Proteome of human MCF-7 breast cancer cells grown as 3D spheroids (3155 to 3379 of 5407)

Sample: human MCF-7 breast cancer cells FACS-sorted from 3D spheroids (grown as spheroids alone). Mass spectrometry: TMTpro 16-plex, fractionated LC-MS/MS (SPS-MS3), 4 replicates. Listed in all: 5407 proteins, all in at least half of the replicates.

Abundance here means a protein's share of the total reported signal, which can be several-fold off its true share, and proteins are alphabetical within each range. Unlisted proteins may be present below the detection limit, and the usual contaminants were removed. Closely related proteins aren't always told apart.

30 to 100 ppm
{"gene": "AASDHPPT", "protein_name": "L-aminoadipate-semialdehyde dehydrogenase-phosphopantetheinyl transferase"}
{"gene": "ABRAXAS1", "protein_name": "BRCA1-A complex subunit Abraxas 1"}
{"gene": "ABT1", "protein_name": "Activator of basal transcription 1"}
{"gene": "ACTR6", "protein_name": "Actin-related protein 6"}
{"gene": "ACTR8", "protein_name": "Actin-related protein 8"}
{"gene": "AFAP1L2", "protein_name": "Actin filament-associated protein 1-like 2"}
{"gene": "AGFG1", "protein_name": "Arf-GAP domain and FG repeat-containing protein 1"}
{"gene": "ANKRD11", "protein_name": "Ankyrin repeat domain-containing protein 11"}
{"gene": "AP1G2", "protein_name": "AP-1 complex subunit gamma-like 2"}
{"gene": "ARFGEF2", "protein_name": "Brefeldin A-inhibited guanine nucleotide-exchange protein 2"}
{"gene": "ARHGAP32", "protein_name": "Rho GTPase-activating protein 32"}
{"gene": "ARL6IP4", "protein_name": "ADP-ribosylation factor-like protein 6-interacting protein 4"}
{"gene": "ASF1A", "protein_name": "Histone chaperone ASF1A"}
{"gene": "ATL3", "protein_name": "Atlastin-3"}
{"gene": "ATP2A3", "protein_name": "Sarcoplasmic/endoplasmic reticulum calcium ATPase 3"}
{"gene": "ATP5F1C", "protein_name": "ATP synthase F(1) complex subunit gamma, mitochondrial"}
{"gene": "AUP1", "protein_name": "Lipid droplet-regulating VLDL assembly factor AUP1"}
{"gene": "B3GALT6", "protein_name": "Beta-1,3-galactosyltransferase 6"}
{"gene": "BAZ1A", "protein_name": "Bromodomain adjacent to zinc finger domain protein 1A"}
{"gene": "BIN3", "protein_name": "Bridging integrator 3"}
{"gene": "BLTP3A", "protein_name": "Bridge-like lipid transfer protein family member 3A"}
{"gene": "C11orf68", "protein_name": "UPF0696 protein C11orf68"}
{"gene": "CAMSAP1", "protein_name": "Calmodulin-regulated spectrin-associated protein 1"}
{"gene": "CCDC43", "protein_name": "Coiled-coil domain-containing protein 43"}
{"gene": "CCDC59", "protein_name": "Thyroid transcription factor 1-associated protein 26"}
{"gene": "CDK7", "protein_name": "Cyclin-dependent kinase 7"}
{"gene": "CDKN1A", "protein_name": "Cyclin-dependent kinase inhibitor 1"}
{"gene": "CENPB", "protein_name": "Major centromere autoantigen B"}
{"gene": "CHLSN", "protein_name": "Protein cholesin"}
{"gene": "CHMP3", "protein_name": "Charged multivesicular body protein 3"}
{"gene": "CHTOP", "protein_name": "Chromatin target of PRMT1 protein"}
{"gene": "CLEC16A", "protein_name": "Protein CLEC16A"}
{"gene": "CLTA", "protein_name": "Clathrin light chain A"}
{"gene": "CMSS1", "protein_name": "Protein CMSS1"}
{"gene": "CPE", "protein_name": "Carboxypeptidase E"}
{"gene": "CTU1", "protein_name": "Cytoplasmic tRNA 2-thiolation protein 1"}
{"gene": "CUL7", "protein_name": "Cullin-7"}
{"gene": "D2HGDH", "protein_name": "D-2-hydroxyglutarate dehydrogenase, mitochondrial"}
{"gene": "DAP3", "protein_name": "Small ribosomal subunit protein mS29"}
{"gene": "DCAF1", "protein_name": "DDB1- and CUL4-associated factor 1"}
{"gene": "DCAF5", "protein_name": "DDB1- and CUL4-associated factor 5"}
{"gene": "DCTN3", "protein_name": "Dynactin subunit 3"}
{"gene": "DDX51", "protein_name": "ATP-dependent RNA helicase DDX51"}
{"gene": "DENND10", "protein_name": "DENN domain-containing protein 10"}
{"gene": "DHPS", "protein_name": "Deoxyhypusine synthase"}
{"gene": "DNAAF10", "protein_name": "Dynein axonemal assembly factor 10"}
{"gene": "DNAJB2", "protein_name": "DnaJ homolog subfamily B member 2"}
{"gene": "DPYSL4", "protein_name": "Dihydropyrimidinase-related protein 4"}
{"gene": "ELP2", "protein_name": "Elongator complex protein 2"}
{"gene": "ENGASE", "protein_name": "Cytosolic endo-beta-N-acetylglucosaminidase"}
{"gene": "ENTPD5", "protein_name": "Nucleoside diphosphate phosphatase ENTPD5"}
{"gene": "ERCC2", "protein_name": "General transcription and DNA repair factor IIH helicase subunit XPD"}
{"gene": "ERI1", "protein_name": "3'-5' exoribonuclease 1"}
{"gene": "EXOSC8", "protein_name": "Exosome complex component RRP43"}
{"gene": "FBXL18", "protein_name": "F-box/LRR-repeat protein 18"}
{"gene": "FCSK", "protein_name": "L-fucose kinase"}
{"gene": "FLCN", "protein_name": "Folliculin"}
{"gene": "FN3K", "protein_name": "Fructosamine-3-kinase"}
{"gene": "FSD1", "protein_name": "Fibronectin type III and SPRY domain-containing protein 1"}
{"gene": "GALK2", "protein_name": "N-acetylgalactosamine kinase"}
{"gene": "GATA3", "protein_name": "Trans-acting T-cell-specific transcription factor GATA-3"}
{"gene": "GEMIN4", "protein_name": "Gem-associated protein 4"}
{"gene": "GFPT2", "protein_name": "Glutamine--fructose-6-phosphate aminotransferase [isomerizing] 2"}
{"gene": "GMEB1", "protein_name": "Glucocorticoid modulatory element-binding protein 1"}
{"gene": "GMIP", "protein_name": "GEM-interacting protein"}
{"gene": "GOLM2", "protein_name": "Protein GOLM2"}
{"gene": "GPALPP1", "protein_name": "GPALPP motifs-containing protein 1"}
{"gene": "GPSM2", "protein_name": "G-protein-signaling modulator 2"}
{"gene": "GRWD1", "protein_name": "Glutamate-rich WD repeat-containing protein 1"}
{"gene": "GTF2A1", "protein_name": "Transcription initiation factor IIA subunit 1"}
{"gene": "HACL1", "protein_name": "2-hydroxyacyl-CoA lyase 1"}
{"gene": "hCG_1984214", "protein_name": "HCG1984214, isoform CRA_a"}
{"gene": "HDHD5", "protein_name": "Haloacid dehalogenase-like hydrolase domain-containing 5"}
{"gene": "HEATR5B", "protein_name": "HEAT repeat-containing protein 5B"}
{"gene": "HELLS", "protein_name": "Lymphoid-specific helicase"}
{"gene": "HINT3", "protein_name": "Adenosine 5'-monophosphoramidase HINT3"}
{"gene": "HPCAL1", "protein_name": "Hippocalcin-like protein 1"}
{"gene": "IDI1", "protein_name": "Isopentenyl-diphosphate Delta-isomerase 1"}
{"gene": "IFT57", "protein_name": "Intraflagellar transport protein 57 homolog"}
{"gene": "IL13RA2", "protein_name": "Interleukin-13 receptor subunit alpha-2"}
{"gene": "IMPACT", "protein_name": "Protein IMPACT"}
{"gene": "INO80E", "protein_name": "INO80 complex subunit E"}
{"gene": "INTS2", "protein_name": "Integrator complex subunit 2"}
{"gene": "INTS6", "protein_name": "Integrator complex subunit 6"}
{"gene": "INTS7", "protein_name": "Integrator complex subunit 7"}
{"gene": "IRAK4", "protein_name": "Interleukin-1 receptor-associated kinase 4"}
{"gene": "ITFG1", "protein_name": "T-cell immunomodulatory protein"}
{"gene": "ITGA5", "protein_name": "Integrin alpha-5"}
{"gene": "ITPKC", "protein_name": "Inositol-trisphosphate 3-kinase C"}
{"gene": "KATNA1", "protein_name": "Katanin p60 ATPase-containing subunit A1"}
{"gene": "KATNB1", "protein_name": "Katanin p80 WD40 repeat-containing subunit B1"}
{"gene": "KHDC4", "protein_name": "KH homology domain-containing protein 4"}
{"gene": "KNTC1", "protein_name": "Kinetochore-associated protein 1"}
{"gene": "KPNA3", "protein_name": "Importin subunit alpha-4"}
{"gene": "KRI1", "protein_name": "Protein KRI1 homolog"}
{"gene": "LENG8", "protein_name": "Leukocyte receptor cluster member 8"}
{"gene": "LONP2", "protein_name": "Lon protease homolog 2, peroxisomal"}
{"gene": "LRRC41", "protein_name": "Leucine-rich repeat-containing protein 41"}
{"gene": "LYSMD1", "protein_name": "LysM and putative peptidoglycan-binding domain-containing protein 1"}
{"gene": "MAD2L1", "protein_name": "Mitotic spindle assembly checkpoint protein MAD2A"}
{"gene": "MAP4K4", "protein_name": "Mitogen-activated protein kinase kinase kinase kinase 4"}
{"gene": "MAP7D1", "protein_name": "MAP7 domain-containing protein 1"}
{"gene": "MAPK1", "protein_name": "Mitogen-activated protein kinase 1"}
{"gene": "MAPK9", "protein_name": "Mitogen-activated protein kinase 9"}
{"gene": "MAVS", "protein_name": "Mitochondrial antiviral-signaling protein"}
{"gene": "MB21D2", "protein_name": "Nucleotidyltransferase MB21D2"}
{"gene": "MCC", "protein_name": "Colorectal mutant cancer protein"}
{"gene": "MED18", "protein_name": "Mediator of RNA polymerase II transcription subunit 18"}
{"gene": "MED6", "protein_name": "Mediator of RNA polymerase II transcription subunit 6"}
{"gene": "MFGE8", "protein_name": "Lactadherin"}
{"gene": "MIEF1", "protein_name": "Mitochondrial ribosome and complex I assembly factor AltMIEF1"}
{"gene": "MINK1", "protein_name": "Misshapen-like kinase 1"}
{"gene": "MISP3", "protein_name": "Uncharacterized protein MISP3"}
{"gene": "MMTAG2", "protein_name": "Multiple myeloma tumor-associated protein 2"}
{"gene": "MON1A", "protein_name": "Vacuolar fusion protein MON1 homolog A"}
{"gene": "MRPL35", "protein_name": "Large ribosomal subunit protein bL35m"}
{"gene": "MRPL49", "protein_name": "Large ribosomal subunit protein mL49"}
{"gene": "MRPS10", "protein_name": "Small ribosomal subunit protein uS10m"}
{"gene": "MTM1", "protein_name": "Myotubularin"}
{"gene": "MYCBP2", "protein_name": "E3 ubiquitin-protein ligase MYCBP2"}
{"gene": "NAXD", "protein_name": "ATP-dependent (S)-NAD(P)H-hydrate dehydratase"}
{"gene": "NBEAL1", "protein_name": "Neurobeachin-like protein 1"}
{"gene": "NCAPG", "protein_name": "Condensin complex subunit 3"}
{"gene": "NCKIPSD", "protein_name": "NCK-interacting protein with SH3 domain"}
{"gene": "NDC80", "protein_name": "Kinetochore protein NDC80 homolog"}
{"gene": "NDUFA5", "protein_name": "NADH dehydrogenase [ubiquinone] 1 alpha subcomplex subunit 5"}
{"gene": "NDUFAF3", "protein_name": "NADH dehydrogenase [ubiquinone] 1 alpha subcomplex assembly factor 3"}
{"gene": "NDUFB9", "protein_name": "NADH dehydrogenase [ubiquinone] 1 beta subcomplex subunit 9"}
{"gene": "NDUFS8", "protein_name": "NADH dehydrogenase [ubiquinone] iron-sulfur protein 8, mitochondrial"}
{"gene": "NEK7", "protein_name": "Serine/threonine-protein kinase Nek7"}
{"gene": "NFU1", "protein_name": "NFU1 iron-sulfur cluster scaffold homolog, mitochondrial"}
{"gene": "NGDN", "protein_name": "Neuroguidin"}
{"gene": "NIFK", "protein_name": "MKI67 FHA domain-interacting nucleolar phosphoprotein"}
{"gene": "NIT1", "protein_name": "Deaminated glutathione amidase"}
{"gene": "NOP53", "protein_name": "Ribosome biogenesis protein NOP53"}
{"gene": "NRDE2", "protein_name": "Nuclear exosome regulator NRDE2"}
{"gene": "NRF1", "protein_name": "Nuclear respiratory factor 1"}
{"gene": "NUDCD2", "protein_name": "NudC domain-containing protein 2"}
{"gene": "NUDT1", "protein_name": "Oxidized purine nucleoside triphosphate hydrolase"}
{"gene": "OSBPL8", "protein_name": "Oxysterol-binding protein-related protein 8"}
{"gene": "OVCA2", "protein_name": "Esterase OVCA2"}
{"gene": "P4HTM", "protein_name": "Transmembrane prolyl 4-hydroxylase"}
{"gene": "PARP10", "protein_name": "Protein mono-ADP-ribosyltransferase PARP10"}
{"gene": "PBXIP1", "protein_name": "Pre-B-cell leukemia transcription factor-interacting protein 1"}
{"gene": "PCSK1", "protein_name": "Neuroendocrine convertase 1"}
{"gene": "PGPEP1", "protein_name": "Pyroglutamyl-peptidase 1"}
{"gene": "PHKA2", "protein_name": "Phosphorylase b kinase regulatory subunit alpha, liver isoform"}
{"gene": "PIN1", "protein_name": "Peptidyl-prolyl cis-trans isomerase NIMA-interacting 1"}
{"gene": "PMS2", "protein_name": "Mismatch repair endonuclease PMS2"}
{"gene": "POP1", "protein_name": "Ribonucleases P/MRP protein subunit POP1"}
{"gene": "PPIC", "protein_name": "Peptidyl-prolyl cis-trans isomerase C"}
{"gene": "PREPL", "protein_name": "Prolyl endopeptidase-like"}
{"gene": "PRMT6", "protein_name": "Protein arginine N-methyltransferase 6"}
{"gene": "PTCD3", "protein_name": "Small ribosomal subunit protein mS39"}
{"gene": "PTPN13", "protein_name": "Tyrosine-protein phosphatase non-receptor type 13"}
{"gene": "PTRHD1", "protein_name": "Putative peptidyl-tRNA hydrolase PTRHD1"}
{"gene": "QTRT2", "protein_name": "Queuine tRNA-ribosyltransferase accessory subunit 2"}
{"gene": "R3HDM1", "protein_name": "R3H domain-containing protein 1"}
{"gene": "RAB5B", "protein_name": "Ras-related protein Rab-5B"}
{"gene": "RABEPK", "protein_name": "Rab9 effector protein with kelch motifs"}
{"gene": "RAD51", "protein_name": "DNA repair protein RAD51 homolog 1"}
{"gene": "RAI1", "protein_name": "Retinoic acid-induced protein 1"}
{"gene": "RALBP1", "protein_name": "RalA-binding protein 1"}
{"gene": "RALGPS2", "protein_name": "Ras-specific guanine nucleotide-releasing factor RalGPS2"}
{"gene": "RAP1GAP", "protein_name": "Rap1 GTPase-activating protein 1"}
{"gene": "RAPGEF2", "protein_name": "Rap guanine nucleotide exchange factor 2"}
{"gene": "RASSF7", "protein_name": "Ras association domain-containing protein 7"}
{"gene": "RBM7", "protein_name": "RNA-binding protein 7"}
{"gene": "RBPJ", "protein_name": "Recombining binding protein suppressor of hairless"}
{"gene": "RBPMS", "protein_name": "RNA-binding protein with multiple splicing"}
{"gene": "RECQL5", "protein_name": "ATP-dependent DNA helicase Q5"}
{"gene": "REEP3", "protein_name": "Receptor expression-enhancing protein 3"}
{"gene": "RFC1", "protein_name": "Replication factor C subunit 1"}
{"gene": "RIC8A", "protein_name": "Chaperone Ric-8A"}
{"gene": "RNASEH2C", "protein_name": "Ribonuclease H2 subunit C"}
{"gene": "RPF1", "protein_name": "Ribosome production factor 1"}
{"gene": "RPL38", "protein_name": "Large ribosomal subunit protein eL38"}
{"gene": "RPL39P5", "protein_name": "Putative ribosomal protein eL39-like 5"}
{"gene": "RPL7L1", "protein_name": "Ribosomal protein uL30-like"}
{"gene": "SDHAF1", "protein_name": "Succinate dehydrogenase assembly factor 1, mitochondrial"}
{"gene": "SECISBP2", "protein_name": "Selenocysteine insertion sequence-binding protein 2"}
{"gene": "SF3B5", "protein_name": "Splicing factor 3B subunit 5"}
{"gene": "SFXN1", "protein_name": "Sideroflexin-1"}
{"gene": "SGSH", "protein_name": "N-sulphoglucosamine sulphohydrolase"}
{"gene": "SIPA1L3", "protein_name": "Signal-induced proliferation-associated 1-like protein 3"}
{"gene": "SIRT5", "protein_name": "NAD-dependent protein deacylase sirtuin-5, mitochondrial"}
{"gene": "SLC25A1", "protein_name": "Tricarboxylate transport protein, mitochondrial"}
{"gene": "SNX29", "protein_name": "Sorting nexin-29"}
{"gene": "SORCS2", "protein_name": "VPS10 domain-containing receptor SorCS2"}
{"gene": "SPAG5", "protein_name": "Sperm-associated antigen 5"}
{"gene": "ST3GAL1", "protein_name": "CMP-N-acetylneuraminate-beta-galactosamide-alpha-2,3-sialyltransferase 1"}
{"gene": "STX8", "protein_name": "Syntaxin-8"}
{"gene": "STXBP5", "protein_name": "Syntaxin-binding protein 5"}
{"gene": "SUOX", "protein_name": "Sulfite oxidase, mitochondrial"}
{"gene": "SUPT7L", "protein_name": "STAGA complex 65 subunit gamma"}
{"gene": "SUZ12", "protein_name": "Polycomb protein SUZ12"}
{"gene": "THEMIS", "protein_name": "Protein THEMIS"}
{"gene": "TJAP1", "protein_name": "Tight junction-associated protein 1"}
{"gene": "TM9SF3", "protein_name": "Transmembrane 9 superfamily member 3"}
{"gene": "TMEM106B", "protein_name": "Transmembrane protein 106B"}
{"gene": "TOX4", "protein_name": "TOX high mobility group box family member 4"}
{"gene": "TPRN", "protein_name": "Taperin"}
{"gene": "TRAPPC5", "protein_name": "Trafficking protein particle complex subunit 5"}
{"gene": "TRAPPC8", "protein_name": "Trafficking protein particle complex subunit 8"}
{"gene": "TUBA8", "protein_name": "Tubulin alpha-8 chain"}
{"gene": "TUBGCP3", "protein_name": "Gamma-tubulin complex component 3"}
{"gene": "UBE2C", "protein_name": "Ubiquitin-conjugating enzyme E2 C"}
{"gene": "UBE2V2", "protein_name": "Ubiquitin-conjugating enzyme E2 variant 2"}
{"gene": "UBR7", "protein_name": "Putative E3 ubiquitin-protein ligase UBR7"}
{"gene": "UGCG", "protein_name": "Ceramide glucosyltransferase"}
{"gene": "ULK1", "protein_name": "Serine/threonine-protein kinase ULK1"}
{"gene": "UROD", "protein_name": "Uroporphyrinogen decarboxylase"}
{"gene": "USP25", "protein_name": "Ubiquitin carboxyl-terminal hydrolase 25"}
{"gene": "UTP15", "protein_name": "U3 small nucleolar RNA-associated protein 15 homolog"}
{"gene": "VAV3", "protein_name": "Guanine nucleotide exchange factor VAV3"}
{"gene": "VPS13B", "protein_name": "Intermembrane lipid transfer protein VPS13B"}
{"gene": "WASHC2C", "protein_name": "WASH complex subunit 2C"}
{"gene": "WASHC4", "protein_name": "WASH complex subunit 4"}
{"gene": "YIPF4", "protein_name": "Protein YIPF4"}
{"gene": "YRDC", "protein_name": "Threonylcarbamoyl-AMP synthase"}
{"gene": "YTHDF1", "protein_name": "YTH domain-containing family protein 1"}
{"gene": "ZHX2", "protein_name": "Zinc fingers and homeoboxes protein 2"}
{"gene": "ZNF316", "protein_name": "Zinc finger protein 316"}
{"gene": "ZNRD2", "protein_name": "Protein ZNRD2"}
{"gene": "ZZZ3", "protein_name": "ZZ-type zinc finger-containing protein 3"}